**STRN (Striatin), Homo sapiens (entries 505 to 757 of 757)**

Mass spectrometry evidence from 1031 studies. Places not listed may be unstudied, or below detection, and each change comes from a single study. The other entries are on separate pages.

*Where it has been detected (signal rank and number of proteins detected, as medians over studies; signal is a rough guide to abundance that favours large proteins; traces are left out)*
MIA PaCa-2 cells [rank 2900 of 6100 (8 studies, middle half 2500 to 3000)]
pancreatic islets [rank 2500 of 4700 (1 study)]
pancreatic stroma [rank 2700 of 5300 (1 study)]
monocytes (Homo sapiens with Zika virus) [rank 2000 of 2800 (1 study)]
P12-ICHIKAWA cells [rank 2100 of 3300 (1 study)]
MAST109 cells [rank 3500 of 8700 (1 study)]
iPSC-derived cardiomyocyte differentiation culture [rank 2400 of 4400 (1 study)]
SCaBER cells [rank 2700 of 5400 (1 study)]
HCC1937 cells [rank 2400 of 4100 (1 study)]
SiHa cells (Homo sapiens with Human papillomavirus type 16) [rank 2300 of 3900 (1 study)]
DLD-1 cells [rank 2500 of 4600 (7 studies, 420 to 3200)]
A2780 cells [rank 3200 of 7600 (2 studies)]
HFF-1 cells [rank 2700 of 5400 (3 studies, 1900 to 3900)]
JJN-3 cells [rank 3400 of 8400 (1 study)]
T-REx-293 cells [rank 3100 of 7100 (2 studies, 2500 to 3800)]
KCNR cells [rank 3500 of 8700 (1 study)]
testis [rank 2800 of 5700 (1 study)]
astrocytes [rank 2400 of 4000 (3 studies, 1500 to 2600)]
kidney tubules [rank 2600 of 5000 (1 study)]
LGG275 astrocytoma cells [rank 2700 of 5300 (1 study)]
HGEK-16 gingival keratinocytes (Homo sapiens with Aggregatibacter aphrophilus with Aggregatibacter actinomycetemcomitans) [rank 2200 of 3300 (1 study)]
SW620 cells [rank 3100 of 6700 (4 studies, 2200 to 3900)]
HGEK-16 gingival keratinocytes [rank 2100 of 3100 (1 study)]
brown adipocytes [rank 2100 of 3100 (1 study)]
myoblasts [rank 2200 of 3400 (1 study)]
OE33 cells [rank 2600 of 4600 (2 studies, 2200 to 2900)]
MRC-5 cells (Homo sapiens with Simian adenovirus Y25 with Severe acute respiratory syndrome coronavirus 2) [rank 2900 of 5900 (1 study)]
EA.hy926 cells [rank 3400 of 7900 (2 studies, 2800 to 3900)]
SW48 cells [rank 2200 of 3400 (1 study)]
RERF-LC-KJ cells [rank 2200 of 3300 (1 study)]
KMS-34 cells [rank 2600 of 4700 (1 study)]
SK-MEL-147 cells [rank 3400 of 8000 (1 study)]
cardiac microtissue [rank 2200 of 3300 (1 study)]
HBEC3-KT cells [rank 2600 of 4600 (1 study)]
MRC-5 cells [rank 2900 of 5900 (1 study)]
kidney organoids [rank 2500 of 4200 (1 study)]
HGEK-16 gingival keratinocytes (Homo sapiens with Aggregatibacter actinomycetemcomitans) [rank 2200 of 3300 (1 study)]
glioblastoma stem cells [rank 2200 of 3400 (1 study)]
macrophages [rank 2300 of 3600 (2 studies)]
ovarian carcinoma [rank 2500 of 4400 (1 study)]
nasal mucosa [rank 2400 of 4000 (1 study)]
C-28/I2 cells [rank 2400 of 3800 (1 study)]
PEER cells [rank 2200 of 3400 (1 study)]
WaGa cells (Homo sapiens with Merkel cell polyomavirus) [rank 2500 of 4200 (1 study)]
Huh7 cells [rank 3300 of 7200 (9 studies, middle half 2800 to 3700)]
3D bone model [rank 2300 of 3300 (1 study)]
iPSC-derived podocytes [rank 2300 of 3400 (1 study)]
CuFi-5 cells [rank 2400 of 3700 (1 study)]
Hep3B2.1-7 cells [rank 3200 of 6600 (1 study)]
RPE1 cells [rank 2800 of 5100 (2 studies, 2200 to 3400)]
DAOY cells [rank 3000 of 5900 (2 studies, 2300 to 3800)]
thyroid gland [rank 2500 of 4000 (1 study)]
bone marrow stromal stem cells [rank 2400 of 3700 (1 study)]
UPMM3 cells [rank 2200 of 3200 (1 study)]
myocardium [rank 3000 of 6000 (1 study)]
2102Ep cells [rank 2200 of 3200 (1 study)]
bile duct [rank 2700 of 4600 (1 study)]
coronary artery smooth muscle cells [rank 2400 of 3800 (1 study)]
QH cells [rank 2300 of 3500 (1 study)]
NCI-H1975 cells [rank 2900 of 5500 (2 studies, 2100 to 3800)]
ChiPS4 cells [rank 2500 of 3900 (1 study)]
AGS cells [rank 2900 of 5300 (3 studies, 2500 to 3500)]
Capan-2 cells [rank 2800 of 4900 (1 study)]
placental villi [rank 2300 of 3200 (1 study)]
kidney [rank 2600 of 4200 (4 studies, 1700 to 2700)]
skin-derived mast cells [rank 2500 of 4100 (1 study)]
umbilical vein endothelial cells [rank 3100 of 5900 (3 studies, 2700 to 3200)]
451Lu cells [rank 2500 of 4000 (1 study)]
bone marrow mesenchymal progenitor cells [rank 2400 of 3500 (1 study)]
H4 neuroglioma cells [rank 2400 of 3500 (1 study)]
parietal cortex [rank 2500 of 3700 (1 study)]
paraganglioma [rank 2400 of 3500 (1 study)]
MKL-1 cells (Homo sapiens with Merkel cell polyomavirus) [rank 2500 of 3900 (1 study)]
CCRF-CEM cells [rank 2500 of 3600 (1 study)]
colorectal adenoma [rank 2900 of 5200 (2 studies, 2400 to 3400)]
liver spheroids [rank 3200 of 5900 (1 study)]
low-grade serous ovarian carcinoma cell lines [rank 3000 of 5500 (1 study)]
HD-MB03 cells [rank 2700 of 4300 (2 studies, 2100 to 3300)]
colon cancer cells [rank 3200 of 6100 (1 study)]
PeTa cells [rank 2500 of 3700 (1 study)]
skin tumor [rank 3300 of 6500 (1 study)]
head and neck squamous cell carcinoma tumor [rank 4000 of 9200 (1 study)]
myotubes [rank 2900 of 4800 (1 study)]
cardiac fibroblasts [rank 2600 of 3900 (1 study)]
femoral artery [rank 2500 of 3600 (1 study)]
H9 embryonic stem cells [rank 2800 of 4600 (1 study)]
HPAF-II cells [rank 2900 of 4900 (1 study)]
exocrine pancreas parenchyma [rank 3200 of 5900 (1 study)]
KM12L4a cells [rank 3200 of 5600 (1 study)]
neuroblastoma cells [rank 2600 of 3800 (1 study)]
transplanted colon organoids [rank 2900 of 4700 (1 study)]
A549 cells (Homo sapiens with Human adenovirus C serotype 5) [rank 3200 of 5600 (1 study)]
CaOV3 cells [rank 3000 of 5000 (1 study)]
NCI-H929 cells [rank 3900 of 8500 (1 study)]
THP-1 cells (Homo sapiens with Semliki Forest virus) [rank 3000 of 4900 (1 study)]
adrenal gland [rank 3600 of 6900 (2 studies, 3400 to 3700)]
KURAMOCHI cells [rank 3100 of 5100 (1 study)]
Mast97 cells [rank 4000 of 8700 (1 study)]
MUTZ-3 cells [rank 2800 of 4200 (1 study)]
BT-474 cells [rank 3300 of 5800 (4 studies, 1900 to 3700)]
MEL202 R625G-DEG cells [rank 3900 of 7900 (1 study)]
telencephalic organoids [rank 3400 of 5900 (1 study)]
A375R cells [rank 3300 of 5600 (1 study)]
KM12C cells [rank 3600 of 6800 (1 study)]
SEM cells [rank 4000 of 8100 (1 study)]
pluripotent stem cells [rank 3300 of 5600 (1 study)]
liver [rank 3200 of 5300 (9 studies, middle half 2700 to 3700)]
nasal epithelium ALI culture (Homo sapiens with Severe acute respiratory syndrome coronavirus 2) [rank 2900 of 4300 (1 study)]
nasal epithelium ALI culture [rank 2900 of 4300 (1 study)]
thoracic aorta [rank 3700 of 6800 (1 study)]
urinary bladder [rank 3100 of 4600 (1 study)]
AMO-1 cells [rank 3300 of 5300 (1 study)]
LNCaP cells [rank 3600 of 6300 (5 studies, 1400 to 4000)]
Huh7 xenograft tumor (Homo sapiens with Mus musculus) [rank 3000 of 4400 (1 study)]
exocrine pancreas [rank 3800 of 6700 (1 study)]
IGROV1 cells [rank 3300 of 5200 (1 study)]
PEO1 cells [rank 3700 of 6300 (1 study)]
iPSC-derived midbrain dopaminergic neurons [rank 3800 of 6800 (2 studies, 3600 to 4000)]
HPNE cells [rank 3300 of 4900 (1 study)]
H4 cells [rank 3400 of 5100 (1 study)]
double-positive cells [rank 3600 of 5800 (1 study)]
KM12SM cells [rank 3900 of 6700 (1 study)]
IMR-90 cells [rank 4100 of 7500 (1 study)]
Huh7 cells (Homo sapiens with SARS coronavirus) [rank 3800 of 6500 (1 study)]
RCC4 cells [rank 3800 of 6300 (1 study)]
neurons [rank 3700 of 5800 (1 study)]
iPSC-derived dopaminergic neurons [rank 4600 of 8800 (1 study)]
OVSAHO cells [rank 3400 of 5000 (1 study)]
NIH:OVCAR-3 cells [rank 3400 of 4900 (1 study)]
BE(2)-C cells [rank 4400 of 7400 (1 study)]
pancreatic neuroendocrine neoplasm [rank 4300 of 7000 (1 study)]
hippocampal graft (Homo sapiens with Mus musculus) [rank 4900 of 7600 (1 study)]

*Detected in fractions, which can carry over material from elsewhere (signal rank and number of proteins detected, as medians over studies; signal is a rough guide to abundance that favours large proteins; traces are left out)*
HEK293T cells, REEP5-positive ER membrane vesicles [rank 350 of 3700 (1 study)]
HL-60 cells, nucleus [rank 270 of 1300 (1 study)]
LNCaP cells, extracellular vesicles [rank 500 of 3800 (1 study)]
HEK293T cells, SEC61b-positive ER membrane vesicles [rank 380 of 1700 (1 study)]
LS1034 cells, culture medium [rank 1000 of 5700 (1 study)]
HEK293T cells, microsomes [rank 1200 of 6400 (1 study)]
PC-3 cells, membranes [rank 1000 of 4600 (1 study)]
U2OS cells, microtubule-enriched residue [rank 800 of 2800 (1 study)]
fibroblasts, cytosol [rank 1400 of 6100 (1 study)]
Jurkat cells, extracellular vesicles [rank 1100 of 3600 (1 study)]
fibroblasts, cytosol (Homo sapiens with Murine respirovirus) [rank 1400 of 5900 (1 study)]
HEK293F cells, cytoplasm [rank 1400 of 5700 (1 study)]
angular gyrus, sarkosyl-insoluble fraction [rank 1900 of 7500 (1 study)]
fibroblasts, organelles (Homo sapiens with Murine respirovirus) [rank 2000 of 6700 (1 study)]
glioblastoma cells, mitochondria-associated membranes [rank 2100 of 7500 (1 study)]

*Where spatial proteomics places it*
cytosol, including cytoskeleton [HCC827 cells, MCF7 cells, NCI-H322 cells, U251 cells]
endoplasmic reticulum (UniProt gives cytoplasm and membrane) [HEK293 cells, iNeurons]

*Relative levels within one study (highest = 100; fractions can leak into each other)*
Kupffer cells 100, liver sinusoidal endothelial cells 89, hepatic stellate cells 84, hepatocytes 11
HEL92.1.7 cells 100, SET-2 cells 85, SKM-1 cells 72, ME-1 cells 71, down to UT-7 cells 31
COR-L24 cells 100, SU.86.86 cells 53, KYSE-270 cells 39, TT cells 38
embryonic stem cells 100, foreskin fibroblasts 40, 2102Ep cells 37
U2OS cells 100, RPE1 cells 65, HEK293T cells 55, HCT116 cells 47
SNU-182 cells 100, PLC/PRF/5 cells 97, HLF cells 90, SNU-387 cells 90, down to Hep3B cells 22
K562 cells 100, LPS141 cells 96, A431 cells 90, NCI-H2030 cells 76, down to NCI-H1975 cells 48
AsPC-1 cells 100, PANC-1 cells 59, HPAC cells 48, SW1990 cells 45, down to Panc 10.05 cells 22
SNU-182 cells 100, PLC/PRF/5 cells 97, HLF cells 90, HLE cells 89, down to Hep3B cells 22
fractions of HEK293T cells: REEP5-positive ER membrane vesicles 100, microsomes 24, whole 15
fractions of HEK293T cells: SEC61b-positive ER membrane vesicles 100, microsomes 64, whole 33
fractions of MDA-MB-231 cells: large extracellular vesicles 100, small extracellular vesicles 81, motile vesicles 36, blebbisomes 34

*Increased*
dBET6-resistant vs parental, in human A1847 ovarian cancer cells: 1.8-fold (n=4)
thalidomide-degrader-resistant vs parental, in human A1847 ovarian cancer cells: 1.5-fold (n=4)
term vs second trimester gestation, in extracellular vesicles isolated from human amniotic fluid: 1.6-fold (n=6)
HNF4A DNA-binding domain deletion vs wild type, at day 9, in hepatic progenitor cells (day 9 of differentiation) derived from human embryonic stem cells: quantified only in Day 9 DBD mutant (n=4)
HNF4A DNA-binding domain deletion vs wild type, at day 16, in immature hepatocytes (day 16 of differentiation) derived from human embryonic stem cells: 1.6-fold (n=4)
day 60 vs day 5 of maturation, wild type, in human iPSC-derived cardiomyocytes: 1.8-fold (n=3)
day 60 vs day 5 of maturation, cTnC D65A mutant, in human iPSC-derived cardiomyocytes: 1.8-fold (n=3)
day 17 of differentiation vs day 0, in human induced pluripotent stem cells differentiated into keratinocytes in culture: 1.5-fold (n=5)
apical-out suspension culture vs Matrigel culture, both in differentiation medium for 6 days, in human jejunal enteroids derived from adult stem cells: 1.5-fold (n=4)
hepatocellular carcinoma tumor vs adjacent non-tumor tissue, in liver tissue from patients with hepatocellular carcinoma: 1.7-fold (n=124)
10 nM R1881 vs ethanol vehicle, in human LNCaP cells grown in charcoal-stripped serum medium: 1.5-fold (n=3)
day 15 of differentiation vs day 0, wild type, in human LUHMES cells differentiated towards neurons in culture: 2.3-fold (n=3)
periprosthetic joint infection vs non-infectious arthroplasty failure, in sonicate fluid from arthroplasty components removed at revision surgery from people: 1.7-fold (n=24)
oxaliplatin vs untreated, both with OGT knockdown, in human SW620 colorectal cancer cells: 3.5-fold (n=3)

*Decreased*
22Rv1 prostate cancer cells vs benign RWPE-1 cells, both in MEM, in human 22Rv1 prostate cancer cells vs human RWPE-1 benign prostate epithelial cells: 1.7-fold (n=3)
EBV infection (2 days) vs uninfected, in primary B cells isolated from human peripheral blood and cultured: 1.6-fold (n=3)
EBV infection (4 days) vs uninfected, in primary B cells isolated from human peripheral blood and cultured: 2.3-fold (n=3)
EBV infection (7 days) vs uninfected, in primary B cells isolated from human peripheral blood and cultured: 2.5-fold (n=3)
EBV infection (14 days) vs uninfected, in primary B cells isolated from human peripheral blood and cultured: 2.6-fold (n=3)
EBV infection (28 days) vs uninfected, in primary B cells isolated from human peripheral blood and cultured: 2.6-fold (n=3)
48 h after BCR stimulation vs before stimulation, in primary chronic lymphocytic leukemia B cells from peripheral blood of patients, cultured ex vivo: 1.6-fold (n=6)
96 h after BCR stimulation vs before stimulation, in primary chronic lymphocytic leukemia B cells from peripheral blood of patients, cultured ex vivo: 1.8-fold (n=6)
Toxoplasma gondii infection vs uninfected, in cultured human cells: 1.7-fold (n=6)
rosiglitazone vs solvent control, in adipocytes differentiated in culture from stromal vascular fraction cells of human subcutaneous adipose tissue: 1.6-fold (n=7)
Barrett's esophagus vs normal esophagus, in esophageal biopsies from humans: 2.4-fold (n=5)
cysteine-free medium vs complete medium (24 h), in human HEK293T cells: 1.8-fold (n=4)
LYSET knockout vs wild type, in lysosomes purified from human HEK293T cells: 1.5-fold (n=3)
day 13 of differentiation vs day 0 iPSCs, in human Ff-I01 iPSCs differentiated into hepatocyte-like cells in 2D culture: 1.4-fold (n=3)
imatinib-resistant ImR vs parental K562, both drug-free, in human K562 chronic myeloid leukemia cells and their imatinib-resistant derivative ImR: 1.4-fold (n=4)
LNCaP prostate cancer cells vs benign RWPE-1 cells, both in MEM, in human LNCaP prostate cancer cells vs human RWPE-1 benign prostate epithelial cells: 2.9-fold (n=3)
tamoxifen-resistant (TAMR) vs parental, both serum-starved and unstimulated, in human MCF7 breast cancer cells: 1.8-fold (n=3)
tamoxifen-resistant (TAMR) cells with 4-hydroxytamoxifen vs parental cells in normal medium, in human MCF7 breast cancer cells: 1.5-fold (n=3)
doxycycline-induced EWSR1-FLI1 knockdown vs untreated, in human MHH-ES-1 Ewing sarcoma cells with doxycycline-inducible EWSR1-FLI1 shRNA: 1.8-fold (n=3)
LPS (100 ng/ml, 4 h) vs unstimulated, in CD14+ monocytes purified from human peripheral blood and cultured 4 h in RPMI with 5% FCS: 3.8-fold (n=5)

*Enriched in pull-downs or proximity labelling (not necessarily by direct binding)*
APEX-KCNK3 pull-down vs YFP or empty-vector control, in streptavidin pull-downs of biotinylated proteins from human cells expressing APEX constructs: quantified only in APEX-KCNK3 (n=3)
biotin labeling vs no biotin, both after bafilomycin A1 pretreatment, in streptavidin pull-downs from human cells expressing miniTurbo-OPTN-GFP: 11-fold (n=4)
RNPS1 C-terminal deletion-TurboID vs NLS-TurboID control, in streptavidin pull-downs of biotinylated proteins from human HEK293 Flp-In T-REx cells expressing FLAG-TurboID constructs: quantified only in RNPS1 DelC (n=4)
HA-miniTurboID-DPP9 S730A pull-down vs cells without bait, both with thapsigargin, in streptavidin pull-downs of biotinylated proteins from human HEK293 DPP9 knockout Flp-In T-REx cells: 11-fold (n=2)
anti-CCT3 IP vs mock IgG IP, nuclear fraction, in pull-downs from the nuclear fraction of DSP-crosslinked human HEK293-F cells: quantified only in nucleus CCT3 (n=4)
BirA*-LSD1 pull-down vs BirA*-NLS, in streptavidin pull-downs from human HEK293T cells transiently expressing BirA* fusion proteins: 2.9-fold (n=3)
GFP-TRIB3 pull-down vs GFP alone, in anti-GFP pull-downs from human HEK293T cells transiently expressing GFP-fusion proteins: 6.5-fold (n=3)
GFP-TRIB3 N-terminal deletion pull-down vs GFP alone, in anti-GFP pull-downs from human HEK293T cells transiently expressing GFP-fusion proteins: 5.7-fold (n=3)
MAP4K4-BioID2 (C-terminal fusion) pull-down vs BioID2 alone, in streptavidin pull-downs of biotinylated proteins from human HEK-293T cells expressing BioID2: 46-fold (n=3)
BioID2-MAP4K4 (N-terminal fusion) pull-down vs BioID2 alone, in streptavidin pull-downs of biotinylated proteins from human HEK-293T cells expressing BioID2: 28-fold (n=3)
PSMA4-BirA* pull-down vs BirA* alone, in streptavidin pull-downs from human HEK293T (Flp-In T-REx 293) cells with tetracycline-induced expression of the biotin ligase BirA*, grown with biotin: 2.6-fold (n=4)
BioID2-LRRK2 pull-down vs BioID2 tag alone, in BioID2 streptavidin pull-downs from human HEK293T cells: 5-fold (n=9)
ER-tag anti-HA IP vs control-tag IP, in human HEK293T cells expressing EMC3-mScarlet epitope-tag constructs: quantified only in ER IP (n=3)
FLAG-GFP PPP2R1A pull-down vs FLAG-GFP alone, in FLAG-GFP tandem affinity purifications from human MCF10A cells: quantified only in MCF10A PPP2R1A (n=3)
FLAG-GFP PPP2R1A pull-down vs FLAG-GFP alone, in FLAG-GFP tandem affinity purifications from human MDA-MB-231 cells: quantified only in MDA PPP2R1A (n=3)
anti-TBC1D4 pull-down (basal) vs control IgG, in anti-TBC1D4 immunoprecipitates from human skeletal muscle: quantified only in Basal (n=4)
anti-TBC1D4 pull-down (insulin-stimulated) vs control IgG, in anti-TBC1D4 immunoprecipitates from human skeletal muscle: quantified only in Insulin (n=4)
Flag-Tet2CD pull-down vs empty vector pull-down, in anti-FLAG pull-downs from human SW620 colon cancer cells: quantified only in SW620 Tet2CD (n=3, technical repeats)
APEX2-ULK1-K46I vs APEX2 alone, both tethered to mitochondria, in APEX2 proximity-labelling streptavidin pull-downs from human U2OS Flp-In T-REx cells expressing mitochondria-anchored FRB-FIS1: 2.9-fold (n=3)
endocytosed biotinylated capture vs control capture, normoxia, in streptavidin pull-downs from human U87MG glioma cells: 9.4-fold (n=3)
endocytosed biotinylated capture vs control capture, hypoxia, in streptavidin pull-downs from human U87MG glioma cells: 4.9-fold (n=3)

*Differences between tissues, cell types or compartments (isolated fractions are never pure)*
primary adipocytes vs stromal vascular fraction, in Homo sapiens: 1.8-fold lower (n=7)
nucleus vs cytosol, resting cells, in Homo sapiens CD4+ T cells: 5.2-fold higher (n=3)
exomeres vs extracellular vesicle pellet, 2D culture, in conditioned medium of human DiFi colorectal cancer cells: 4.4-fold lower (n=3)
supermeres vs extracellular vesicle pellet, 2D culture, in conditioned medium of human DiFi colorectal cancer cells: 5.3-fold lower (n=3)
embryonic stem cells vs foreskin fibroblasts, in Homo sapiens: 2.6-fold higher (n=3)
nuclear vs cytoplasmic fraction, mock-infected, in Homo sapiens foreskin fibroblasts: 3.3-fold lower (n=3)
microsomes vs cell lysate, in human HEK293T cells expressing cleavable epitope-tagged REEP5: 1.6-fold higher (n=3)
microsomes vs cell lysate, in human HEK293T cells expressing cleavable epitope-tagged SEC61b: 1.7-fold higher (n=3)
hepatic stellate cells vs hepatocytes, in Homo sapiens: 7.5-fold higher (n=3)
HT-29 cells vs iPSCs, in Homo sapiens: 1.3-fold lower (n=3)
neurites vs somata, wild-type ZNF804A, in Homo sapiens iPSC-derived cortical neurons: 1.7-fold higher (n=5)
liver sinusoidal endothelial cells vs hepatocytes, in Homo sapiens: 6.7-fold higher (n=3)
low-density vs normal-density neutrophils, both after surgery, in Homo sapiens: 3.6-fold lower (n=4)
MoVes vs small EVs, in extracellular vesicles from human MDA-MB-231 breast cancer cells: 2.2-fold lower (n=3)

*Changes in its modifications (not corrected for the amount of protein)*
S137 phosphorylation (O43815): 2 µM rosiglitazone vs solvent control, in differentiated human SGBS adipocytes at day 12: 3-fold higher (n=4)
S222 phosphorylation (O43815): CRP-XL (10 µg/ml, 5 min) vs resting, in washed blood platelets from healthy adult volunteers: 1.6-fold higher (n=5)
S222 phosphorylation (O43815): vvDD-IL2 vaccinia virus infection vs mock, in human PANC-1 pancreatic carcinoma cells: 1.7-fold higher (n=4)
S227 phosphorylation (O43815): HBSS starvation (1 h) vs fed DMEM, in human A549 cells: 1.9-fold higher (n=6)
S229 phosphorylation (O43815): USP7 inhibitor (2 h) vs untreated, in human retinal pigment epithelial cells: 1.6-fold higher (n=3)
S229 phosphorylation (O43815): USP7 inhibitor (4 h) vs untreated, in human retinal pigment epithelial cells: 1.6-fold higher (n=2)
S229 phosphorylation (O43815): okadaic acid vs untreated, in human retinal pigment epithelial cells: 2.8-fold higher (n=3)
S245 phosphorylation (O43815): CRP-XL (10 µg/ml, 5 min) vs resting, in washed blood platelets from healthy adult volunteers: 1.5-fold lower (n=5)
S245 phosphorylation (O43815): cisplatin for 24 h vs untreated, V5-CT45 cells, in human OVCAR5 ovarian cancer cells: 1.7-fold higher (n=4)
S245 phosphorylation (O43815): DYRK1A(WT)-SFB overexpression vs parental, in human RPE-1 retinal pigment epithelial cells: 1.4-fold higher (n=4)
S245 phosphorylation (O43815): differentiated adipocytes (solvent) vs preadipocytes, in differentiated human SGBS adipocytes at day 12 vs human SGBS preadipocytes: 2.3-fold higher (n=4)
S259 phosphorylation (O43815): Salmonella infection (30 min) vs uninfected, in human HCT116 cells: 2.3-fold higher (n=3)
S259 phosphorylation (O43815): Salmonella infection for 2 h vs 30 min, in human HCT116 cells: 2.1-fold lower (n=3)
S259 phosphorylation (O43815): cisplatin for 24 h vs untreated, V5-CT45 cells, in human OVCAR5 ovarian cancer cells: quantified only in CT45 untreated (n=4)
S264 phosphorylation (O43815): okadaic acid vs untreated, in human retinal pigment epithelial cells: 1.3-fold higher (n=3)
S301 phosphorylation (O43815): okadaic acid vs untreated, in human retinal pigment epithelial cells: 4.2-fold higher (n=3)
S376 phosphorylation (O43815): CRP-XL (10 µg/ml, 5 min) vs resting, in washed blood platelets from healthy adult volunteers: 1.6-fold higher (n=5)
S376 phosphorylation (O43815): MRTX1257 (24 h) vs DMSO, in human MIA PaCa-2 pancreatic cancer cells: 1.3-fold lower (n=4)
S376 phosphorylation (O43815): okadaic acid vs untreated, in human retinal pigment epithelial cells: 1.4-fold higher (n=3)
S376 phosphorylation (O43815): LB-100 (4 µM, 12 h) vs untreated, in human SW-480 colorectal adenocarcinoma cells: 3.5-fold higher (n=4)
T143 phosphorylation (O43815): 2 µM rosiglitazone vs solvent control, in differentiated human SGBS adipocytes at day 12: 4.1-fold higher (n=4)
T265 phosphorylation (O43815): Prostetin (250 nM, 1 h) vs DMSO, both stimulated with bFGF, in human D425 medulloblastoma cells: 1.5-fold lower (n=3)
T265 phosphorylation (O43815): lapatinib (24 h) vs DMSO, in human OE19 oesophageal adenocarcinoma cells: 9.1-fold lower (n=3)